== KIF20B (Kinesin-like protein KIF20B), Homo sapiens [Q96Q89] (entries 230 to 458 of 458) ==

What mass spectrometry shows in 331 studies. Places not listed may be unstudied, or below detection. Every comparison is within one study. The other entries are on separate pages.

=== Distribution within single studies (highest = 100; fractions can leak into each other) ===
- ML-2 cells 100, RS4;11 cells 87, OCI-AML3 cells 82, THP-1 cells 78, down to ME-1 cells 22
- KYSE-270 cells 100, COR-L24 cells 85, SU.86.86 cells 78, TT cells 13
- A431 cells 100, BLM cells 86, NCI-H1975 cells 82, SK-MEL-147 cells 82, down to MCF7 cells 46
- AsPC-1 cells 100, HPAC cells 65, Panc 10.05 cells 59, SW1990 cells 24, down to MIA PaCa-2 cells 18
- pancreatic stellate cells 100
- fractions of neural stem cells: nucleus 100, whole 42, cytosol 36
- fractions of HEK293T cells: whole 100, microsomes 77, REEP5-positive ER membrane vesicles 41
- fractions of HEK293T cells: whole 100, microsomes 78, SEC61b-positive ER membrane vesicles 39

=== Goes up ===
- dBET6-resistant vs parental, in human A1847 ovarian cancer cells: 3.6-fold (n=4)
- thalidomide-degrader-resistant vs parental, in human A1847 ovarian cancer cells: 3.2-fold (n=4)
- CR-1-31-B (10 nM, 36 h) vs DMSO, in human A375 melanoma cells: 2-fold (n=4)
- EBV infection (2 days) vs uninfected, in primary B cells isolated from human peripheral blood and cultured: 1.4-fold (n=3)
- EBV infection (4 days) vs uninfected, in primary B cells isolated from human peripheral blood and cultured: 2.3-fold (n=3)
- EBV infection (7 days) vs uninfected, in primary B cells isolated from human peripheral blood and cultured: 1.9-fold (n=3)
- EBV infection (14 days) vs uninfected, in primary B cells isolated from human peripheral blood and cultured: 1.6-fold (n=3)
- BRG1 knockout after 8 months vs early time point, in human HCT116 colorectal cancer cells: 1.4-fold (n=2)
- heat shock vs control, in crude chromatin fraction of human HEK293 cells: 2.9-fold (n=3)
- heat shock followed by recovery vs control, in crude chromatin fraction of human HEK293 cells: 1.9-fold (n=3)
- MLN4924 (2 µM, 24 h) vs DMSO, in human HEK293T cells: 1.9-fold (n=3)
- HBO1 overexpression vs empty vector, in human HEK293T cells: quantified only in HBO1 overexpression (n=3)
- MG132 vs DMSO in complete medium, in human HEK293T cells: 2.3-fold (n=4)
- MLN4924 vs DMSO in complete medium, in human HEK293T cells: 2.2-fold (n=4)
- MG132 vs DMSO in cysteine-free medium, in human HEK293T cells: 1.5-fold (n=4)
- NCGC-6782 (1 µM, 24 h) vs DMSO, in human HT-1080 cells: 1.6-fold (n=4)
- 6 h (S phase) vs 0 h after release from palbociclib arrest, in human hTERT-RPE-1 cells synchronised with palbociclib: 1.8-fold (n=2)
- 10 h (G2) vs 0 h after release from palbociclib arrest, in human hTERT-RPE-1 cells synchronised with palbociclib: 2.8-fold (n=2)
- 15 h (M/early G1) vs 0 h after release from palbociclib arrest, in human hTERT-RPE-1 cells synchronised with palbociclib: 3.8-fold (n=2)
- 8 uM Bortezomib (4 h) vs untreated, proliferative cells, in human IMR90 lung fibroblasts: 1.5-fold (n=4)
- FAM134A/B/C, TEX264 and CCPG1 quintuple knockout vs wild type, in day-12 induced neurons derived from human H9 embryonic stem cells: 1.5-fold (n=3)
- CCPG1 loss added to FAM134A/B/C and TEX264 quadruple knockout (quintuple vs quadruple knockout), in day-12 induced neurons derived from human H9 embryonic stem cells: 1.4-fold (n=3)
- day 7 of neuronal differentiation vs undifferentiated iPSCs, in human KOLF2.1J iPSCs differentiated into neurons in culture: 1.7-fold (n=5)
- day 10 of neuronal differentiation vs undifferentiated iPSCs, in human KOLF2.1J iPSCs differentiated into neurons in culture: 1.7-fold (n=5)
- day 14 of neuronal differentiation vs undifferentiated iPSCs, in human KOLF2.1J iPSCs differentiated into neurons in culture: 1.5-fold (n=5)
- day 21 of neuronal differentiation vs undifferentiated iPSCs, in human KOLF2.1J iPSCs differentiated into neurons in culture: 1.5-fold (n=5)
- day 28 of neuronal differentiation vs undifferentiated iPSCs, in human KOLF2.1J iPSCs differentiated into neurons in culture: 1.9-fold (n=5)
- chronic BRAF-inhibitor resistant vs parental, both DMSO-treated, in human K029A melanoma cells: 1.7-fold (n=3)
- pitavastatin plus GGPP vs pitavastatin alone, in BRAF-inhibitor resistant cells, in human K029A melanoma cells: 1.6-fold (n=3)
- large cell carcinoma vs adenocarcinoma, in early-stage non-small cell lung cancer tumours: 1.4-fold (n=22)
- large cell neuroendocrine carcinoma vs adenocarcinoma, in early-stage non-small cell lung cancer tumours: 1.6-fold (n=10)
- CX-5461 (18 h) vs untreated, in human MDA-MB-231 breast cancer cells: 3.2-fold (n=5)
- CD44 siRNA knockdown vs control, in human MDA-MB-468 breast cancer cells: 1.6-fold (n=3)
- talazoparib (50 nM, 48 h) vs DMSO, in human MEL202 uveal melanoma cells with SF3B1 R625G mutation: 1.6-fold (n=3)
- hydroxychloroquine vs water control, in human MIA PaCa-2 pancreatic cancer cells: quantified only in HCQ (n=3)
- 48 h after enzymatic dissociation vs undissociated monolayer, in human induced pluripotent stem cell-derived retinal pigment epithelium monolayers: 2.2-fold (n=3)
- VZV infection (30 h) vs uninfected, in human SK-N-BE2 neuroblastoma cells: 1.8-fold (n=4)
- temozolomide for 21 days vs untreated, in human U251 glioblastoma cells under continuous temozolomide treatment: 1.6-fold (n=5)

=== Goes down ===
- 6 Gy irradiation (48 h) vs untreated, in PBRM1 knockout cells, in human 1BR3-hTERT immortalized fibroblasts: 2.2-fold (n=2)
- riboflavin-deficient vs 1 µM riboflavin medium, 144 h, in human A375 melanoma cells: quantified only in riboflavin 144 h (n=5)
- gefitinib (48 h) vs untreated, both with control siRNA, in human A431 epidermoid carcinoma cells: 1.8-fold (n=3)
- gefitinib (48 h) vs untreated, both with BCL6 siRNA, in human A431 epidermoid carcinoma cells: 1.3-fold (n=3)
- PR8 wild-type influenza A virus infection vs mock, in human A549 cells: quantified only in mock (n=6)
- IFN-beta deltaS13 10x vs mock, in human A549 lung epithelial cells carrying an ISG15-promoter Renilla reporter (AIR cells): 1.7-fold (n=3)
- SARS-CoV-2 infection (24 h) vs uninfected, in human A549-ACE2 cells: 1.4-fold (n=2)
- LPS (24 h) vs untreated, in differentiated polarized monolayers of human ARPE-19 cells: 1.8-fold (n=3)
- 3 µM Compound X (18 h) vs DMSO vehicle, in primary human intrahepatic cholangiocytes grown in culture: 1.5-fold (n=3)
- cortical organoids (IDMA medium) vs undifferentiated iPSCs, in 10-week cortical organoids differentiated from human induced pluripotent stem cells vs human induced pluripotent stem cells (UCLiOO017-A-1 line): quantified only in iPSC (n=3)
- p62 knockdown vs control shRNA, in cultured human cancer cells carrying mutant p53 R273H: 3.3-fold (n=2)
- p53 and p62 double knockdown vs control shRNA, in cultured human cancer cells carrying mutant p53 R273H: 2.4-fold (n=2)
- covalent PIN1 inhibitor CL41 vs DMSO, in cultured human cells: 1.4-fold (n=2)
- covalent PIN1 inhibitor CL71 vs DMSO, in cultured human cells: 1.4-fold (n=2)
- Torin vs DMSO, in cultured human cells (FamC set): 1.7-fold (n=4)
- Torin vs DMSO, in cultured human cells (FamB set): 1.5-fold (n=4)
- FBL knockdown vs scrambled control, 96 h, in cultured human cells: 1.6-fold (n=3)
- 14 days of differentiation (PBS) vs undifferentiated, in human neural stem cells differentiated in culture for 14 days vs human neural stem cells in culture: 1.7-fold (n=3)
- embryoid bodies vs iPSCs, in embryoid bodies differentiated from human hi12 iPSCs vs human hi12 induced pluripotent stem cells: 1.6-fold (n=3)
- embryoid body differentiation vs undifferentiated stem cells, in embryoid bodies differentiated from human H9 embryonic stem cells vs human H9 embryonic stem cells: 1.6-fold (n=3)
- embryoid body differentiation vs undifferentiated stem cells, in embryoid bodies differentiated from human HS980 embryonic stem cells vs human HS980 embryonic stem cells: 1.9-fold (n=3)
- orthochromatic stage vs polychromatophilic stage, in FACS-sorted erythroid cells from in vitro differentiation of human CD34+ hematopoietic stem and progenitor cells: 2.3-fold (n=4)
- 5 µM FRB44 vs untreated, in patient-derived GNS166 glioma stem cells cultured as adherent neural stem cell cultures: 5.2-fold (n=4)
- 5 µM FRB56 vs untreated, in patient-derived GNS166 glioma stem cells cultured as adherent neural stem cell cultures: 4.6-fold (n=4)
- gefitinib-resistant HCC827/GR vs parental HCC827, in human HCC827 lung adenocarcinoma cells: quantified only in HCC827 parental (n=3)
- CB039 (24 h) vs DMSO, in human HCT-116 colon cancer cells: 2.8-fold (n=4)
- CB093 (24 h) vs DMSO, in human HCT-116 colon cancer cells: 1.7-fold (n=4)
- auxin-induced UPF1 depletion (24 h) vs DMSO, in human HCT116 cells with auxin-inducible degron-tagged UPF1: 1.7-fold (n=4)
- indisulam (24 h) vs DMSO, in human HCT116 cells: 8.5-fold (n=6)
- CSC-enriched spheroids in serum-free 3D culture vs adherent parental cells in serum-containing medium, in human HCT116 colorectal cancer cells: 2.1-fold (n=3)
- BI03058451 (1 µM, 24 h) vs DMSO, in human HEK293 cells: 1.4-fold (n=3)
- cycloheximide (100 µg/ml, 24 h) vs DMSO, in human HEK293 cells: 1.5-fold (n=3)
- ATP5PD knockout vs wild type, in human HEK293T cells: quantified only in wild type (n=3)
- cysteine-free medium vs complete medium (24 h), in human HEK293T cells: 1.6-fold (n=4)
- MVA infection (12 h) vs mock-infected, in human HFFF-TERT telomerase-immortalised foreskin fibroblasts: 1.4-fold (n=2)
- MVA infection (18 h) vs mock-infected, in human HFFF-TERT telomerase-immortalised foreskin fibroblasts: 1.9-fold (n=2)
- MVA infection with cytosine arabinoside (18 h) vs mock-infected, in human HFFF-TERT telomerase-immortalised foreskin fibroblasts: 1.4-fold (n=2)
- RSL3 vs vehicle (DMSO), in human HT-1080 fibrosarcoma cells: 1.3-fold (n=3)
- PHD2 and GSTP1 double knockout vs control, in human HT29 colorectal cancer cells: 2-fold (n=3)
- replicative senescent vs proliferative, in NP-40-insoluble fraction of human IMR90 lung fibroblasts: 2.2-fold (n=4)
- replicative senescent vs proliferative, both ATP-supplemented, in NP-40-insoluble fraction of human IMR90 lung fibroblasts: 2.4-fold (n=4)
- replicative senescent vs proliferative, in total lysate of human IMR90 lung fibroblasts: quantified only in Proliferative (n=4)
- Inflachromene (5 days) vs untreated, in proliferative early-passage human IMR90 lung fibroblasts: quantified only in untreated (n=3)
- DMAG-17 (3 days) vs untreated, in proliferative early-passage human IMR90 lung fibroblasts: quantified only in untreated (n=3)
- replicative senescence vs proliferative cells, in human IMR90 lung fibroblasts: 1.7-fold (n=4)
- induced hepatocytes vs iPSCs, both control, in induced hepatocytes differentiated from human iPSCs in culture vs human induced pluripotent stem cells: quantified only in iPSC control (n=5)
- Ngn2-induced neurons (18 days) vs hiPSCs, in human hiPSC-derived Ngn2-induced neurons vs human hiPSCs: 11-fold (n=2)
- day 1 vs day 0 of neuronal differentiation, in H9 human embryonic stem cells differentiating into induced neurons by NGN2 induction: 1.6-fold (n=2)
- day 2 vs day 0 of neuronal differentiation, in H9 human embryonic stem cells differentiating into induced neurons by NGN2 induction: 2.5-fold (n=2)
- day 4 vs day 0 of neuronal differentiation, in H9 human embryonic stem cells differentiating into induced neurons by NGN2 induction: 5.1-fold (n=2)
- day 6 vs day 0 of neuronal differentiation, in H9 human embryonic stem cells differentiating into induced neurons by NGN2 induction: 6.3-fold (n=2); this study has 3 more such comparisons
- day 7 of neuronal induction vs undifferentiated iPSCs, in human iPSC-derived cells carrying doxycycline-inducible NGN2, cultured feeder-free: quantified only in iPSC (n=3)
- day 17 of differentiation vs day 0, in human induced pluripotent stem cells differentiated into keratinocytes in culture: 2.8-fold (n=5)
- day 3 vs day 0 of doxycycline-induced NGN3 differentiation, in human NGN3-inducible iPSC-derived neurons (NGN3m line) differentiated in culture: 1.7-fold (n=3)
- day 5 vs day 0 of doxycycline-induced NGN3 differentiation, in human NGN3-inducible iPSC-derived neurons (NGN3m line) differentiated in culture: 6-fold (n=3)
- day 5 vs day 3 of doxycycline-induced NGN3 differentiation, in human NGN3-inducible iPSC-derived neurons (NGN3m line) differentiated in culture: 2.8-fold (n=3)
- day 4 of differentiation vs day 0 iPSCs, in human Ff-I01 iPSCs differentiated into hepatocyte-like cells in 2D culture: 2.8-fold (n=2)
- day 7 of differentiation vs day 0 iPSCs, in human Ff-I01 iPSCs differentiated into hepatocyte-like cells in 2D culture: 1.5-fold (n=3)
- day 13 of differentiation vs day 0 iPSCs, in human Ff-I01 iPSCs differentiated into hepatocyte-like cells in 2D culture: 4.1-fold (n=3)
- day 17 of differentiation vs day 0 iPSCs, in human Ff-I01 iPSCs differentiated into hepatocyte-like cells in 2D culture: 4.4-fold (n=2)
- day 21 of differentiation vs day 0 iPSCs, in human Ff-I01 iPSCs differentiated into hepatocyte-like cells in 2D culture: 3.7-fold (n=3)
- RNF19B activation vs non-targeting control, both after CTL019 CAR-T cells, in human JeKo-1 mantle cell lymphoma cells with CRISPR activation: 1.5-fold (n=3)
- pitavastatin (24 h) vs DMSO, in BRAF-inhibitor resistant cells, in human K029A melanoma cells: 1.5-fold (n=3)
- heat shock (0 h recovery) vs mock shock, in NP-40-soluble proteins of human K562 cells: 1.5-fold (n=3)
- heat shock (1 h recovery) vs mock shock, in NP-40-soluble proteins of human K562 cells: 1.8-fold (n=3)
- M1 macrophages vs monocytes, in monocyte-derived myeloid cells from healthy human blood donors vs monocytes from healthy human blood donors: 4.9-fold (n=3)
- M2 macrophages vs monocytes, in monocyte-derived myeloid cells from healthy human blood donors vs monocytes from healthy human blood donors: 3.3-fold (n=3)
- STARD7 shRNA knockdown vs control shRNA, in human MCF7 breast cancer cells: 2.3-fold (n=3)
- CD44 siRNA knockdown vs control, in human MDA-MB-231 breast cancer cells: 1.5-fold (n=3)
- palbociclib (7 days) vs DMSO, in serum-containing medium, in human MDA-MB-231 breast cancer cells: 2.6-fold (n=2)
- palbociclib (7 days) vs DMSO, serum-free medium for the last 24 h, in human MDA-MB-231 breast cancer cells: 2-fold (n=3)
- JPH203 vs untreated, in human MIA PaCa-2 pancreatic cancer cells: 1.5-fold (n=3)
- palbociclib (24 h) vs DMSO, in human MM.1S multiple myeloma cells: 2.1-fold (n=2)
- YKL-06-102 (24 h) vs DMSO, in human MM.1S multiple myeloma cells: 1.9-fold (n=2)
- E14 (1 µM, 18 h) vs DMSO, in human MM.1S multiple myeloma cells: 2-fold (n=4)
- 100 nM crenolanib vs DMSO control, in human MOLM-14 acute myeloid leukemia cells: 2.4-fold (n=3)
- crenolanib plus HPI-1 combination vs DMSO control, in human MOLM-14 acute myeloid leukemia cells: 1.6-fold (n=3)
- 100 nM crenolanib vs DMSO control, in extracellular vesicles secreted by human MOLM-14 acute myeloid leukemia cells: 2.6-fold (n=3)
- 10 nM crenolanib plus 50 nM HPI-1 vs DMSO control, in extracellular vesicles secreted by human MOLM-14 acute myeloid leukemia cells: 2-fold (n=3)
- ALKAL2 with lorlatinib vs ALKAL2 alone, 24 h, in human NB1 neuroblastoma cells: 1.4-fold (n=2)
- IFN-γ (48 h) vs no IFN-γ, both with negative control siRNA, in human NCI-H1944 lung adenocarcinoma cells: 1.4-fold (n=3)
- IFN-γ (24 h) vs no IFN-γ, both with PTP4A1 siRNA, in human NCI-H1944 lung adenocarcinoma cells: 1.3-fold (n=3)
- IFN-γ (48 h) vs no IFN-γ, both with PTP4A1 siRNA, in human NCI-H1944 lung adenocarcinoma cells: 1.7-fold (n=3)
- CDS2 knockout vs control sgRNA, in human NCI-H2030 lung cancer cells: 1.7-fold (n=4)
- doxycycline-induced CDS2 knockout vs DMSO vehicle, in human OMM2.5 uveal melanoma cells expressing Cas9 with a doxycycline-inducible CDS2 sgRNA: 2.7-fold (n=3)
- MEK inhibitor (72 h) vs DMSO, in human high-grade serous ovarian cancer cells: quantified only in DMSO (n=3)
- PRLX-93936 (500 nM, 10 h) vs DMSO, in human PANC-1 pancreatic cancer cells: 1.7-fold (n=3)
- RMC-7977 (24 h) vs DMSO, in human PANC-1 pancreatic cancer cells: 2.5-fold (n=3)
- RMC-7977 (168 h) vs DMSO, in human PANC-1 pancreatic cancer cells: 2.7-fold (n=3)
- 5 uM brequinar (24 h) vs DMSO, in human PaTu-8988T pancreatic cancer cells: 1.7-fold (n=3)
- 12 h after enzymatic dissociation vs undissociated monolayer, in human induced pluripotent stem cell-derived retinal pigment epithelium monolayers: 2.8-fold (n=3)
- differentiation for 10 days vs undifferentiated, wild type, in human SH-SY5Y neuroblastoma cells: quantified only in WT undifferentiated (n=3)
- 8 days vs 0 min of differentiation, in human pluripotent stem cells differentiating into cerebral organoids: 1.5-fold (n=4)
- hypoxia vs normoxia, both at pH 7.4, in human SW1222 colorectal cancer cells: 1.5-fold (n=3)
- hypoxia vs normoxia, both at pH 6.4, in human SW1222 colorectal cancer cells: 3-fold (n=3)
- acidic pH 6.4 vs pH 7.4, both in hypoxia, in human SW1222 colorectal cancer cells: 2.3-fold (n=3)
- 100 mM ethanol for 48 h vs untreated, in human VL-17A cells (HepG2 derivative overexpressing alcohol dehydrogenase and CYP2E1): 2.1-fold (n=5)

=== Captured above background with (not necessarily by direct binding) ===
- RAF1 K375M-TurboID vs GFP-TurboID, both amino acid starved for 30 min, in streptavidin pull-downs of biotinylated proteins from human cells with doxycycline-inducible TurboID fusions: 2.3-fold (n=3)
- RAF1 catalytic domain-TurboID vs GFP-TurboID, both in full medium, in streptavidin pull-downs of biotinylated proteins from human cells with doxycycline-inducible TurboID fusions: 2.1-fold (n=3)
- RAF1 catalytic domain-TurboID vs GFP-TurboID, both amino acid starved for 30 min, in streptavidin pull-downs of biotinylated proteins from human cells with doxycycline-inducible TurboID fusions: 2.3-fold (n=3)
- mEGFP-STXBP5 VAMP-like domain pull-down vs mEGFP alone, in GFP-nanobody pull-downs from human endothelial cells expressing mEGFP-tagged proteins: 2.6-fold (n=3)
- METTL3-BirA* (C-terminal) pull-down vs BirA* alone, in streptavidin BioID pull-downs from human HEK293 T-REx Flp-In cells: 2.2-fold (n=4)
- BirA-ADAR1 p110 vs BirA-GFP, both poly(I:C) treated, in BioID proximity-labeling pull-downs from human Flp-In T-REx 293 cells: quantified only in p110 poly(I:C) (n=3)
- BirA-ADAR1 p110 EAA mutant vs BirA-GFP, untreated, in BioID proximity-labeling pull-downs from human Flp-In T-REx 293 cells: quantified only in p110 EAA untreated (n=3)
- BirA-ADAR1 p110 EAA mutant vs BirA-GFP, both interferon alpha 2a treated, in BioID proximity-labeling pull-downs from human Flp-In T-REx 293 cells: quantified only in p110 EAA IFN (n=3)
- BirA-ADAR1 p110 EAA mutant vs BirA-GFP, both poly(I:C) treated, in BioID proximity-labeling pull-downs from human Flp-In T-REx 293 cells: quantified only in p110 EAA poly(I:C) (n=3)
- BirA*-LSD1 pull-down vs BirA*-NLS, in streptavidin pull-downs from human HEK293T cells transiently expressing BirA* fusion proteins: 5.7-fold (n=3)
- HDAC1-BirA* pull-down vs BirA*-NLS, in streptavidin pull-downs from human HEK293T cells transiently expressing BirA* fusion proteins: 5.2-fold (n=3)
- BirA*-CoREST1 pull-down vs BirA*-NLS, in streptavidin pull-downs from human HEK293T cells transiently expressing BirA* fusion proteins: 4.7-fold (n=3)
- BirA*-PHF21A pull-down vs BirA*-NLS, in streptavidin pull-downs from human HEK293T cells transiently expressing BirA* fusion proteins: 4.7-fold (n=3)
- organic solvent extraction followed by Ti4+-IMAC capture vs total cell lysate, in human 293T cells: quantified only in Ti4+-IMAC capture (n=3)
- MBD3-3xFLAG pull-down vs untagged control pull-down, in anti-FLAG pull-downs from nuclear extract of human induced pluripotent stem cells: quantified only in MBD3-FLAG (n=3)
- FLAG-GFP PPP2R1A pull-down vs FLAG-GFP alone, in FLAG-GFP tandem affinity purifications from human MDA-MB-231 cells: quantified only in MDA PPP2R1A (n=3)
- EZH2 ProtA-TurboID vs IgG control, after DMSO, in human NCI-H69 small cell lung cancer cells: 3.1-fold (n=3)
- miniTurbo-mCherry-p62 proximity labelling vs mCherry-p62 without miniTurbo, in streptavidin pull-downs of biotinylated proteins from human RPE1 cells stably expressing mCherry-p62: 3.7-fold (n=4)
- Env BioID vs negative control, in BioID proximity-labelled proteins from human T-REx HEK293 cells: 4.7-fold (n=4)
- NS2A BioID vs negative control, in BioID proximity-labelled proteins from human T-REx HEK293 cells: 5.6-fold (n=3)
- NS4B BioID vs negative control, in BioID proximity-labelled proteins from human T-REx HEK293 cells: 3.5-fold (n=4)

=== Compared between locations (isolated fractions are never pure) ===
- nucleus vs cytoplasm in mock-infected cells, in Homo sapiens cultured cells: quantified only in mock nucleus (n=4)
- fibroblasts vs iPSCs, in Homo sapiens: 3.2-fold lower (n=3)
- foreskin fibroblasts vs H9 embryonic stem cells, in Homo sapiens: 1.7-fold lower (n=3)
- foreskin fibroblasts vs HS980 embryonic stem cells, in Homo sapiens: 1.9-fold lower (n=3)
- immortalized HCMEC/D3 cells vs primary HBMVEC, in Homo sapiens: 4.8-fold higher (n=3)
- nuclear fraction vs cytoplasmic fraction, in Homo sapiens HEK293F cells: quantified only in nucleus input (n=4)
- microsomes vs cell lysate, in human HEK293T cells expressing cleavable epitope-tagged REEP5: 1.4-fold lower (n=3)
- microsomes vs cell lysate, in human HEK293T cells expressing cleavable epitope-tagged SEC61b: 1.4-fold lower (n=3)
- HT-29 cells vs iPSCs, in Homo sapiens: 1.3-fold lower (n=3)
- 100,000 g pellet vs 10,000 g pellet, in extracellular vesicles from conditioned medium of human Jurkat cells: 2.3-fold lower (n=3)
- nucleus vs whole cell input, in human neural stem cells: 2-fold higher (n=4)
- nucleus vs cytosol, in human neural stem cells: 2.3-fold higher (n=4)
- RKO cells vs iPSCs, in Homo sapiens: 1.9-fold lower (n=3)

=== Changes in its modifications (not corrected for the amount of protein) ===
- K799 acetylation (Q96Q89): HDAC3 knockout with catalytically inactive HDAC3 vs wild type, in human HAP1 cells: 1.5-fold higher (n=3)
- K847 acetylation (Q96Q89): MS-275 (3 µM, 24 h) vs untreated, in human HAP1 cells: 1.4-fold higher (n=3)
- K847 acetylation (Q96Q89): HDAC3 knockout with catalytically inactive HDAC3 vs wild type, in human HAP1 cells: 1.5-fold higher (n=3)
- S1573 phosphorylation (Q96Q89): copanlisib (24 h) vs vehicle control (24 h), in human pancreatic ductal adenocarcinoma cells: 2-fold lower (n=3)
- S1573 phosphorylation (Q96Q89): copanlisib plus subasumstat (24 h) vs vehicle control (24 h), in human pancreatic ductal adenocarcinoma cells: 2.1-fold lower (n=3)
- S1573 phosphorylation (Q96Q89): 4 days vs 0 min of differentiation, in human pluripotent stem cells differentiating into cerebral organoids: 1.9-fold lower (n=4)
- S1573 phosphorylation (Q96Q89): 8 days vs 0 min of differentiation, in human pluripotent stem cells differentiating into cerebral organoids: 2.1-fold lower (n=4)
- S1573 phosphorylation (Q96Q89): LB-100 (4 µM, 12 h) vs untreated, in human SW-480 colorectal adenocarcinoma cells: 2-fold higher (n=4)
- S1588 phosphorylation (Q96Q89): copanlisib plus subasumstat (24 h) vs vehicle control (24 h), in human pancreatic ductal adenocarcinoma cells: 2.2-fold lower (n=3)
- S1588 phosphorylation (Q96Q89): 4 days vs 0 min of differentiation, in human pluripotent stem cells differentiating into cerebral organoids: 1.5-fold lower (n=4)
- S1588 phosphorylation (Q96Q89): 8 days vs 0 min of differentiation, in human pluripotent stem cells differentiating into cerebral organoids: 1.8-fold lower (n=4)
- S1658 phosphorylation (Q96Q89): copanlisib (24 h) vs vehicle control (24 h), in human pancreatic ductal adenocarcinoma cells: 1.8-fold lower (n=3)
- S1658 phosphorylation (Q96Q89): copanlisib plus subasumstat (24 h) vs vehicle control (24 h), in human pancreatic ductal adenocarcinoma cells: 2-fold lower (n=3)
- S1658 phosphorylation (Q96Q89): 4 days vs 0 min of differentiation, in human pluripotent stem cells differentiating into cerebral organoids: 2.1-fold lower (n=4)
- S1658 phosphorylation (Q96Q89): 8 days vs 0 min of differentiation, in human pluripotent stem cells differentiating into cerebral organoids: 2.3-fold lower (n=4)
- S1690 and/or S1691 phosphorylation (Q96Q89): vvDD-IL2 vaccinia virus infection vs mock, in human PANC-1 pancreatic carcinoma cells: 2.5-fold lower (n=4)
- S1715 phosphorylation (Q96Q89): 30 min anti-IgM stimulation vs unstimulated, both with DMSO solvent, in human BL-2 Burkitt lymphoma cells: 1.7-fold lower (n=2)
- S1715 phosphorylation (Q96Q89): 10% serum (10 min) vs untreated, in human BT-474 cells: 2.4-fold lower (n=4)
- S1715 phosphorylation (Q96Q89): 10% serum (10 min) vs untreated, in human cardiac myocytes (HCM) in culture: 5.7-fold lower (n=4)
- S1715 phosphorylation (Q96Q89): 10% serum (10 min) vs untreated, in human ML-1 cells: 4.2-fold lower (n=4)
- S1715 phosphorylation (Q96Q89): USP7 inhibitor (4 h) vs untreated, in human retinal pigment epithelial cells: 2.3-fold higher (n=2)
- S1715 phosphorylation (Q96Q89): okadaic acid vs untreated, in human retinal pigment epithelial cells: 2.7-fold higher (n=3)
- S1740 phosphorylation (Q96Q89): 30 min anti-IgM stimulation vs unstimulated, both with DMSO solvent, in human BL-2 Burkitt lymphoma cells: 2.3-fold lower (n=2)
- S1740 phosphorylation (Q96Q89): 10% serum (10 min) vs untreated, in human cardiac myocytes (HCM) in culture: 3-fold lower (n=4)
- S1740 phosphorylation (Q96Q89): MRTX1257 (24 h) vs DMSO, in human NCI-H358 lung cancer cells: 1.7-fold lower (n=4)
- S1740 phosphorylation (Q96Q89): Salmonella infection (30 min) vs uninfected, in human HCT116 cells: 2.3-fold lower (n=3)
- S1740 phosphorylation (Q96Q89): Salmonella infection (2 h) vs uninfected, in human HCT116 cells: 1.7-fold lower (n=3)
- S1740 phosphorylation (Q96Q89): MRTX1257 (24 h) vs DMSO, in human MIA PaCa-2 pancreatic cancer cells: 2.7-fold lower (n=4)
- S1740 phosphorylation (Q96Q89): 10% serum (10 min) vs untreated, in human MIA PaCa-2 cells: 1.7-fold lower (n=4)
- S1740 phosphorylation (Q96Q89): vvDD-IL2 vaccinia virus infection vs mock, in human PANC-1 pancreatic carcinoma cells: 1.9-fold lower (n=4)
- S1740 phosphorylation (Q96Q89): DYRK1B-SFB overexpression (doxycycline, 36 h) vs DYRK1B control line, in human RPE1 epithelial cells: 1.7-fold lower (n=2)
- S1740 phosphorylation (Q96Q89): DYRK1A(WT)-SFB overexpression vs parental, in human RPE-1 retinal pigment epithelial cells: 2.9-fold lower (n=4)
- S1740 phosphorylation (Q96Q89): kinase-dead DYRK1A(K188R)-SFB vs wild-type DYRK1A-SFB overexpression, in human RPE-1 retinal pigment epithelial cells: 2.6-fold higher (n=4)
- S1740 phosphorylation (Q96Q89): 4 days vs 0 min of differentiation, in human pluripotent stem cells differentiating into cerebral organoids: 1.8-fold lower (n=4)
- S1740 phosphorylation (Q96Q89): 8 days vs 0 min of differentiation, in human pluripotent stem cells differentiating into cerebral organoids: 2.1-fold lower (n=4)
- S1740 phosphorylation (Q96Q89): MRTX1257 (72 h) vs DMSO, in human SW837 colorectal cancer cells: 1.5-fold lower (n=4)
- S1756 phosphorylation (Q96Q89): 30 min anti-IgM stimulation vs unstimulated, both with DMSO solvent, in human BL-2 Burkitt lymphoma cells: 2.2-fold lower (n=2)
- S1756 phosphorylation (Q96Q89): vvDD-IL2 vaccinia virus infection vs mock, in human PANC-1 pancreatic carcinoma cells: 2.3-fold lower (n=4)
- S1756 phosphorylation (Q96Q89): 8 days vs 0 min of differentiation, in human pluripotent stem cells differentiating into cerebral organoids: 1.4-fold lower (n=4)
- S1757 phosphorylation (Q96Q89): vvDD-IL2 vaccinia virus infection vs mock, in human PANC-1 pancreatic carcinoma cells: 2-fold lower (n=4)
- S206 phosphorylation (Q96Q89): USP7 inhibitor (2 h) vs untreated, in human retinal pigment epithelial cells: 2.7-fold higher (n=3)
- S206 phosphorylation (Q96Q89): USP7 inhibitor (4 h) vs untreated, in human retinal pigment epithelial cells: 4.9-fold higher (n=2)
- S206 phosphorylation (Q96Q89): okadaic acid vs untreated, in human retinal pigment epithelial cells: 2.2-fold higher (n=3)
- S206 phosphorylation (Q96Q89): LB-100 (4 µM, 12 h) vs untreated, in human SW-480 colorectal adenocarcinoma cells: 1.7-fold higher (n=4)
- T1644 phosphorylation (Q96Q89): 10% serum (10 min) vs untreated, in human DLD-1 cells: 55-fold lower (n=4)
- T560 phosphorylation (Q96Q89): HBSS starvation (1 h) vs fed DMEM, in human A549 cells: 1.8-fold lower (n=6)
- T560 phosphorylation (Q96Q89): copanlisib (24 h) vs vehicle control (24 h), in human pancreatic ductal adenocarcinoma cells: 2-fold lower (n=3)
- T560 phosphorylation (Q96Q89): copanlisib plus subasumstat (24 h) vs vehicle control (24 h), in human pancreatic ductal adenocarcinoma cells: 1.8-fold lower (n=3)
- T560 phosphorylation (Q96Q89): USP7 inhibitor (2 h) vs untreated, in human retinal pigment epithelial cells: 1.5-fold lower (n=3)
- T560 phosphorylation (Q96Q89): okadaic acid vs untreated, in human retinal pigment epithelial cells: 2.4-fold higher (n=3)
- T560 phosphorylation (Q96Q89): 4 days vs 0 min of differentiation, in human pluripotent stem cells differentiating into cerebral organoids: 2.1-fold lower (n=4)
- T560 phosphorylation (Q96Q89): 8 days vs 0 min of differentiation, in human pluripotent stem cells differentiating into cerebral organoids: 2.4-fold lower (n=4)